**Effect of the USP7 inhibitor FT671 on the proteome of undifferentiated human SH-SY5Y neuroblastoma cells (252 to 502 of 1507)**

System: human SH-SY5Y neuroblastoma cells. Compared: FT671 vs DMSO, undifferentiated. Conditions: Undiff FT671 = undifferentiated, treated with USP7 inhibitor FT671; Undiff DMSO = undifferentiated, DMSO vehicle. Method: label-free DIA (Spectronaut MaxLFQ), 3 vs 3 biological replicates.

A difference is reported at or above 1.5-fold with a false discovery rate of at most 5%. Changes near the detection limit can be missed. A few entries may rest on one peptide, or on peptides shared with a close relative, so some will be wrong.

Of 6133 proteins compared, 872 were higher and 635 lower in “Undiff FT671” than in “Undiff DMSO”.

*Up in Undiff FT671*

| Gene name | Name | Fold change |
| --- | --- | --- |
| NIBAN1 | Protein Niban 1 | 3.8× |
| COL6A1 | Collagen alpha-1(VI) chain | 3.8× |
| SEMA3C | Semaphorin-3C | 3.8× |
| ACADS | Short-chain specific acyl-CoA dehydrogenase, mitochondrial | 3.8× |
| FRMD8 | FERM domain-containing protein 8 | 3.7× |
| PRKG1 | cGMP-dependent protein kinase 1 | 3.7× |
| RELN | Reelin | 3.7× |
| PEX11B | Peroxisomal membrane protein 11B | 3.7× |
| FHL2 | Four and a half LIM domains protein 2 | 3.6× |
| HEBP1 | Heme-binding protein 1 | 3.6× |
| YBX2 | Y-box-binding protein 2 | 3.6× |
| PLCXD3 | PI-PLC X domain-containing protein 3 | 3.6× |
| SLC12A4 | Solute carrier family 12 member 4 | 3.6× |
| TPPP3 | Tubulin polymerization-promoting protein family member 3 | 3.5× |
| TP53I3 | Quinone oxidoreductase PIG3 | 3.5× |
| S100A11 | Protein S100-A11 | 3.5× |
| PVR | Poliovirus receptor | 3.5× |
| ALDH1A3 | Retinaldehyde dehydrogenase 3 | 3.5× |
| UAP1L1 | UDP-N-acetylhexosamine pyrophosphorylase-like protein 1 | 3.5× |
| PLA2G15 | Lysosomal phospholipase A and acyltransferase | 3.5× |
| CYB5R1 | NADH-cytochrome b5 reductase 1 | 3.5× |
| TDRD7 | Tudor domain-containing protein 7 | 3.4× |
| LPP | Lipoma-preferred partner | 3.4× |
| MCAM | Cell surface glycoprotein MUC18 | 3.4× |
| PCYT2 | Ethanolamine-phosphate cytidylyltransferase | 3.4× |
| RFTN1 | Raftlin | 3.4× |
| MANBA | Beta-mannosidase | 3.4× |
| NIPSNAP3A | Protein NipSnap homolog 3A | 3.4× |
| TJP2 | Tight junction protein 2 | 3.4× |
| CYB5R2 | NADH-cytochrome b5 reductase 2 | 3.4× |
| LMO7 | LIM domain only protein 7 | 3.4× |
| PLEKHA2 | Pleckstrin homology domain-containing family A member 2 | 3.4× |
| ITFG1 | T-cell immunomodulatory protein | 3.4× |
| EEF1A2 | Elongation factor 1-alpha 2 | 3.4× |
| PRSS12 | Neurotrypsin | 3.4× |
| TRIM3 | Tripartite motif-containing protein 3 | 3.4× |
| NOL3 | Nucleolar protein 3 | 3.3× |
| CYSTM1 | Cysteine-rich and transmembrane domain-containing protein 1 | 3.3× |
| SRSF12 | Serine/arginine-rich splicing factor 12 | 3.3× |
| SH3GLB1 | Endophilin-B1 | 3.3× |
| CKMT1A | Creatine kinase U-type, mitochondrial | 3.3× |
| AKAP12 | A-kinase anchor protein 12 | 3.3× |
| EPS8 | Epidermal growth factor receptor kinase substrate 8 | 3.2× |
| LGALS1 | Galectin-1 | 3.2× |
| GPX8 | Probable glutathione peroxidase 8 | 3.2× |
| RER1 | Protein RER1 | 3.2× |
| SNCA | Alpha-synuclein | 3.2× |
| ISYNA1 | Inositol-3-phosphate synthase 1 | 3.2× |
| ZNF185 | Zinc finger protein 185 | 3.2× |
| LACTB | Serine beta-lactamase-like protein LACTB, mitochondrial | 3.2× |
| LAMA5 | Laminin subunit alpha-5 | 3.2× |
| DPP7 | Dipeptidyl peptidase 2 | 3.2× |
| PLEKHA5 | Pleckstrin homology domain-containing family A member 5 | 3.2× |
| SEPTIN5 | Septin-5 | 3.2× |
| MYO1C | Unconventional myosin-Ic | 3.1× |
| EPHA2 | Ephrin type-A receptor 2 | 3.1× |
| AIFM2 | Ferroptosis suppressor protein 1 | 3.1× |
| INA | Alpha-internexin | 3.1× |
| FLVCR1 | Choline/ethanolamine transporter FLVCR1 | 3.1× |
| PAPSS2 | Bifunctional 3'-phosphoadenosine 5'-phosphosulfate synthase 2 | 3.1× |
| NPC2 | NPC intracellular cholesterol transporter 2 | 3.1× |
| ABR | Active breakpoint cluster region-related protein | 3.1× |
| RRM2B | Ribonucleoside-diphosphate reductase subunit M2 B | 3.1× |
| ARMCX1 | Armadillo repeat-containing X-linked protein 1 | 3.1× |
| PLXNA3 | Plexin-A3 | 3.1× |
| SELENOM | Selenoprotein M | 3.1× |
| IKBIP | Inhibitor of nuclear factor kappa-B kinase-interacting protein | 3× |
| ENDOD1 | Endonuclease domain-containing 1 protein | 3× |
| OCC1 | Overexpressed in colon carcinoma 1 protein | 3× |
| TRADD | Tumor necrosis factor receptor type 1-associated DEATH domain protein | 3× |
| HLA-A | HLA class I histocompatibility antigen, A alpha chain | 2.9× |
| ARSA | Arylsulfatase A | 2.9× |
| WFS1 | Wolframin | 2.9× |
| NDUFA9 | NADH dehydrogenase [ubiquinone] 1 alpha subcomplex subunit 9, mitochondrial | 2.9× |
| HSPA4L | Heat shock 70 kDa protein 4L | 2.9× |
| RHBDD2 | Rhomboid domain-containing protein 2 | 2.9× |
| RAB4B | Ras-related protein Rab-4B | 2.9× |
| TGFB1I1 | Transforming growth factor beta-1-induced transcript 1 protein | 2.9× |
| BCAT2 | Branched-chain-amino-acid aminotransferase, mitochondrial | 2.9× |
| MGST2 | Microsomal glutathione S-transferase 2 | 2.9× |
| GYG1 | Glycogenin-1 | 2.9× |
| IGSF8 | Immunoglobulin superfamily member 8 | 2.8× |
| DTD2 | D-aminoacyl-tRNA deacylase 2 | 2.8× |
| PDLIM1 | PDZ and LIM domain protein 1 | 2.8× |
| CASP3 | Caspase-3 | 2.8× |
| FUCA2 | Plasma alpha-L-fucosidase | 2.8× |
| TUBA3C/TUBA3D | Tubulin alpha-3C chain | 2.8× |
| ANTXR2 | Anthrax toxin receptor 2 | 2.8× |
| HDDC3 | Guanosine-3',5'-bis(diphosphate) 3'-pyrophosphohydrolase MESH1 | 2.8× |
| MBOAT2 | Membrane-bound glycerophospholipid O-acyltransferase 2 | 2.8× |
| TAOK3 | Serine/threonine-protein kinase TAO3 | 2.8× |
| RALB | Ras-related protein Ral-B | 2.8× |
| DOP1B | Protein DOP1B | 2.8× |
| EHHADH | Peroxisomal bifunctional enzyme | 2.7× |
| SPR | Sepiapterin reductase | 2.7× |
| SRGAP1 | SLIT-ROBO Rho GTPase-activating protein 1 | 2.7× |
| INPP1 | Inositol polyphosphate 1-phosphatase | 2.7× |
| FN3K | Fructosamine-3-kinase | 2.7× |
| SSH3 | Protein phosphatase Slingshot homolog 3 | 2.7× |
| TMSB4X | Thymosin beta-4 | 2.7× |
| CYBRD1 | Plasma membrane ascorbate-dependent reductase CYBRD1 | 2.7× |
| PODXL | Podocalyxin | 2.7× |
| ANXA6 | Annexin A6 | 2.7× |
| KBTBD11 | Kelch repeat and BTB domain-containing protein 11 | 2.7× |
| GLIPR2 | Golgi-associated plant pathogenesis-related protein 1 | 2.7× |

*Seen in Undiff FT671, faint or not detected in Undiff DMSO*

| Symbol | Protein | Replicates detected |
| --- | --- | --- |
| FHIP2B | FHF complex subunit HOOK-interacting protein 2B | 3/3 |
| CRYAB | Alpha-crystallin B chain | 3/3 |
| SLC47A1 | Multidrug and toxin extrusion protein 1 | 3/3 |
| PCDHB10/PCDHB9 | Protocadherin beta-10 | 3/3 |
| MGAT1 | Alpha-1,3-mannosyl-glycoprotein 2-beta-N-acetylglucosaminyltransferase | 3/3 |
| B3GNT9 | UDP-GlcNAc:betaGal beta-1,3-N-acetylglucosaminyltransferase 9 | 3/3 |
| SLC39A11 | Zinc transporter ZIP11 | 3/3 |
| SMO | Protein smoothened | 3/3 |
| OXLD1 | Oxidoreductase-like domain-containing protein 1 | 3/3 |
| MFAP4 | Microfibril-associated glycoprotein 4 | 3/3 |
| IGFBP5 | Insulin-like growth factor-binding protein 5 | 3/3 |
| TBCK | TBC domain-containing protein kinase-like protein | 3/3 |
| FRRS1L | DOMON domain-containing protein FRRS1L | 3/3 |
| BATF3 | Basic leucine zipper transcriptional factor ATF-like 3 | 3/3 |
| TAP2 | Antigen peptide transporter 2 | 3/3 |
| MELTF | Melanotransferrin | 3/3 |
| HTRA1 | Serine protease HTRA1 | 3/3 |
| PLAAT3 | Phospholipase A and acyltransferase 3 | 3/3 |
| SLC18A1 | Chromaffin granule amine transporter | 3/3 |
| COL2A1 | Collagen alpha-1(II) chain | 3/3 |
| PNPLA2 | Patatin-like phospholipase domain-containing protein 2 | 3/3 |
| FEZ1 | Fasciculation and elongation protein zeta-1 | 3/3 |
| PPL | Periplakin | 3/3 |
| RHBDF1 | Inactive rhomboid protein 1 | 3/3 |
| CCDC9B | Coiled-coil domain-containing protein 9B | 3/3 |
| FAM89A | Protein FAM89A | 3/3 |
| RAB3IL1 | Guanine nucleotide exchange factor for Rab-3A | 3/3 |
| SGPP1 | Sphingosine-1-phosphate phosphatase 1 | 3/3 |
| SLC18A3 | Vesicular acetylcholine transporter | 3/3 |
| TYK2 | Non-receptor tyrosine-protein kinase TYK2 | 3/3 |
| AGPAT4 | 1-acyl-sn-glycerol-3-phosphate acyltransferase delta | 3/3 |
| STK17B | Serine/threonine-protein kinase 17B | 3/3 |
| COLEC11 | Collectin-11 | 3/3 |
| AKAP5 | A-kinase anchor protein 5 | 3/3 |
| OGFRL1 | Opioid growth factor receptor-like protein 1 | 3/3 |
| TMTC2 | Protein O-mannosyl-transferase TMTC2 | 3/3 |
| S100A16 | Protein S100-A16 | 3/3 |
| REEP1 | Isoform of Q9H902, Receptor expression-enhancing protein | 3/3 |
| IFI30 | Gamma-interferon-inducible lysosomal thiol reductase | 3/3 |
| DYNC1I1 | Cytoplasmic dynein 1 intermediate chain 1 | 3/3 |

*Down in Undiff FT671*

| Gene | Description | Fold change |
| --- | --- | --- |
| FANCD2 | Fanconi anemia group D2 protein | 2.8× |
| BUB1B | Mitotic checkpoint serine/threonine-protein kinase BUB1 beta | 2.8× |
| VNN1 | Pantetheinase | 2.7× |
| RNF114 | E3 ubiquitin-protein ligase RNF114 | 2.7× |
| ERF | ETS domain-containing transcription factor ERF | 2.7× |
| POLA1 | DNA polymerase alpha catalytic subunit | 2.7× |
| ZCCHC3 | Zinc finger CCHC domain-containing protein 3 | 2.7× |
| POLA2 | DNA polymerase alpha subunit B | 2.7× |
| YY1 | Transcriptional repressor protein YY1 | 2.7× |
| DNAAF5 | Dynein axonemal assembly factor 5 | 2.7× |
| ETNK1 | Ethanolamine kinase 1 | 2.6× |
| WDR46 | WD repeat-containing protein 46 | 2.6× |
| FANCI | Fanconi anemia group I protein | 2.6× |
| WAC | WW domain-containing adapter protein with coiled-coil | 2.6× |
| ZNF85 | Zinc finger protein 85 | 2.6× |
| NOM1 | Nucleolar MIF4G domain-containing protein 1 | 2.6× |
| ZNF593 | Zinc finger protein 593 | 2.6× |
| ALMS1 | Centrosome-associated protein ALMS1 | 2.6× |
| TSEN15 | Isoform of Q8WW01, tRNA-splicing endonuclease subunit Sen15 | 2.6× |
| ATF2 | Cyclic AMP-dependent transcription factor ATF-2 | 2.6× |
| SMC5 | Structural maintenance of chromosomes protein 5 | 2.6× |
| NSRP1 | Nuclear speckle splicing regulatory protein 1 | 2.6× |
| RPS6KA5 | Ribosomal protein S6 kinase alpha-5 | 2.6× |
| PRMT3 | Protein arginine N-methyltransferase 3 | 2.6× |
| ABT1 | Activator of basal transcription 1 | 2.5× |
| POLG2 | DNA polymerase subunit gamma-2 | 2.5× |
| PRIM1 | DNA primase small subunit | 2.5× |
| EAPP | E2F-associated phosphoprotein | 2.5× |
| SYT1 | Synaptotagmin-1 | 2.5× |
| HELLS | Lymphoid-specific helicase | 2.5× |
| UBR7 | Putative E3 ubiquitin-protein ligase UBR7 | 2.5× |
| DSN1 | Kinetochore-associated protein DSN1 homolog | 2.5× |
| CISD2 | CDGSH iron-sulfur domain-containing protein 2 | 2.5× |
| ANKRD28 | Serine/threonine-protein phosphatase 6 regulatory ankyrin repeat subunit A | 2.5× |
| CHAF1B | Chromatin assembly factor 1 subunit B | 2.5× |
| WDHD1 | WD repeat and HMG-box DNA-binding protein 1 | 2.5× |
| KIF22 | Kinesin-like protein KIF22 | 2.5× |
| TOP3A | DNA topoisomerase 3-alpha | 2.5× |
| MAP7D3 | MAP7 domain-containing protein 3 | 2.5× |
| RAD51 | DNA repair protein RAD51 homolog 1 | 2.5× |
| NFATC2IP | NFATC2-interacting protein | 2.5× |
| DCUN1D5 | DCN1-like protein 5 | 2.5× |
| FIGNL1 | Fidgetin-like protein 1 | 2.5× |
| DPH5 | Diphthine methyl ester synthase | 2.5× |
| PSMC3IP | Homologous-pairing protein 2 homolog | 2.5× |
| CDCA5 | Sororin | 2.5× |
| PRR12 | Proline-rich protein 12 | 2.5× |
| ORC2 | Origin recognition complex subunit 2 | 2.5× |
| POLD1 | DNA polymerase delta catalytic subunit | 2.4× |
| CGAS | Cyclic GMP-AMP synthase | 2.4× |
| HAUS8 | HAUS augmin-like complex subunit 8 | 2.4× |
| TLK2 | Serine/threonine-protein kinase tousled-like 2 | 2.4× |
| MMAB | Corrinoid adenosyltransferase MMAB | 2.4× |
| GMNN | Geminin | 2.4× |
| SMC6 | Structural maintenance of chromosomes protein 6 | 2.4× |
| DCAF1 | DDB1- and CUL4-associated factor 1 | 2.4× |
| TIPIN | TIMELESS-interacting protein | 2.4× |
| PDCD4 | Programmed cell death protein 4 | 2.4× |
| CFDP1 | Craniofacial development protein 1 | 2.4× |
| DHTKD1 | 2-oxoadipate dehydrogenase complex component E1 | 2.4× |
| PRIM2 | DNA primase large subunit | 2.4× |
| H1-10 | Histone H1.10 | 2.4× |
| TSEN34 | tRNA-splicing endonuclease subunit Sen34 | 2.4× |
| SGF29 | SAGA-associated factor 29 | 2.4× |
| ADAMTS19 | A disintegrin and metalloproteinase with thrombospondin motifs 19 | 2.4× |
| SAMD11 | Sterile alpha motif domain-containing protein 11 | 2.3× |
| ELOA | Elongin-A | 2.3× |
| RCOR2 | REST corepressor 2 | 2.3× |
| RBMX2 | RNA-binding motif protein, X-linked 2 | 2.3× |
| VSNL1 | Visinin-like protein 1 | 2.3× |
| KMT2A | Histone-lysine N-methyltransferase 2A | 2.3× |
| GNL2 | Nucleolar GTP-binding protein 2 | 2.3× |
| TIMM29 | Mitochondrial import inner membrane translocase subunit Tim29 | 2.3× |
| FCHO2 | F-BAR domain only protein 2 | 2.3× |
| PARG | Poly(ADP-ribose) glycohydrolase | 2.3× |
| TTC5 | Tetratricopeptide repeat protein 5 | 2.3× |
| NSMCE4A | Non-structural maintenance of chromosomes element 4 homolog A | 2.3× |
| F10 | Coagulation factor X | 2.3× |
| CCNB1 | G2/mitotic-specific cyclin-B1 | 2.3× |
| KIF20A | Kinesin-like protein KIF20A | 2.3× |
| POLR1D | DNA-directed RNA polymerases I and III subunit RPAC2 | 2.3× |
| SMYD3 | Histone-lysine N-methyltransferase SMYD3 | 2.3× |
| FAM133B/FAM133A | Protein FAM133B | 2.3× |
| TMEM263 | Transmembrane protein 263 | 2.3× |
| DDX19A | ATP-dependent RNA helicase DDX19A | 2.3× |
| TOE1 | Target of EGR1 protein 1 | 2.3× |
| TRA2B | Transformer-2 protein homolog beta | 2.2× |
| SUZ12 | Polycomb protein SUZ12 | 2.2× |
| ZMYM1 | Zinc finger MYM-type protein 1 | 2.2× |
| RFX7 | DNA-binding protein RFX7 | 2.2× |
| NCAPD2 | Condensin complex subunit 1 | 2.2× |
| SRCAP | Helicase SRCAP | 2.2× |
| SDAD1 | Protein SDA1 homolog | 2.2× |
| FKBP8 | Peptidyl-prolyl cis-trans isomerase FKBP8 | 2.2× |
| COMP | Cartilage oligomeric matrix protein | 2.2× |
| BRPF3 | Bromodomain and PHD finger-containing protein 3 | 2.2× |
| HAUS5 | HAUS augmin-like complex subunit 5 | 2.2× |
| MRPL53 | Large ribosomal subunit protein mL53 | 2.2× |
| MAP2K6 | Dual specificity mitogen-activated protein kinase kinase 6 | 2.2× |
| TDRD3 | Tudor domain-containing protein 3 | 2.2× |
| DNMT1 | DNA (cytosine-5)-methyltransferase 1 | 2.2× |
| LYAR | Cell growth-regulating nucleolar protein | 2.2× |
| CMTR1 | Cap-specific mRNA (nucleoside-2'-O-)-methyltransferase 1 | 2.2× |
| MIB1 | E3 ubiquitin-protein ligase MIB1 | 2.2× |
| INTS9 | Integrator complex subunit 9 | 2.2× |
| H1-4 | Histone H1.4 | 2.2× |